Slc6a17, Sodium-dependent neutral amino acid transporter SLC6A17, Rattus norvegicus

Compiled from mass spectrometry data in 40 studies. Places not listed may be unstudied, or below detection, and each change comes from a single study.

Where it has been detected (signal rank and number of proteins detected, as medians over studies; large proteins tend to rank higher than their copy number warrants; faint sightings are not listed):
neocortex [#600 of 3300 (1 study)]
medial amygdala [#820 of 4500 (1 study)]
cerebral cortex [#800 of 3900 (1 study)]
hippocampus [#910 of 4200 (10 studies, middle half 730 to 1100)]
brain [#830 of 3100 (8 studies, middle half 810 to 1000)]
nucleus accumbens [#1200 of 5900 (2 studies, 1000 to 1400)]
lateral septum [#980 of 3800 (1 study)]
medial prefrontal cortex [#1100 of 4500 (1 study)]
cerebellum molecular layer [#1300 of 5100 (1 study)]
cerebellar white matter [#1300 of 4900 (1 study)]
frontal cortex [#1400 of 5800 (2 studies, 1100 to 1800)]
neurointermediate lobe of pituitary [#2300 of 7400 (2 studies, 2100 to 2500)]
spinal cord [#2000 of 4900 (3 studies, 1300 to 3900)]
INS-1 cells [#3100 of 5000 (1 study)]
cortical neurons [#3100 of 4700 (1 study)]
INS-1E cells [#5300 of 10000 (1 study)]

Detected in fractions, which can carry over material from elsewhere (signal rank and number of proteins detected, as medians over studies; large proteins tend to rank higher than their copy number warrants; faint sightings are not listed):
brain, synaptic vesicles [#58 of 2300 (2 studies, 51 to 65)]
cultured neurons, membranes [#340 of 2300 (1 study)]
hippocampus, synaptosomes [#410 of 2100 (1 study)]
hippocampus, synaptoneurosomes [#630 of 3800 (1 study)]
striatum, membranes [#560 of 2400 (1 study)]
frontal cortex, synaptosomes [#1500 of 6700 (1 study)]

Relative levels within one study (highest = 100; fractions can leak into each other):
brain 100

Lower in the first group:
thapsigargin 200 nM (16 h) vs untreated [rat INS-1E insulinoma cells]: 1.5-fold (n=2)
thapsigargin 200 nM (24 h) vs untreated [rat INS-1E insulinoma cells]: 1.7-fold (n=2)

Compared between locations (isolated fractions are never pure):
synaptic vesicle fraction vs synaptosome fraction [Rattus norvegicus brain]: 26-fold higher (n=3)
cytoplasm vs total lysate [Rattus norvegicus INS-1E cells]: 4.3-fold lower (n=3)
liver vs brain [Rattus norvegicus]: quantified only in brain (n=8, technical repeats)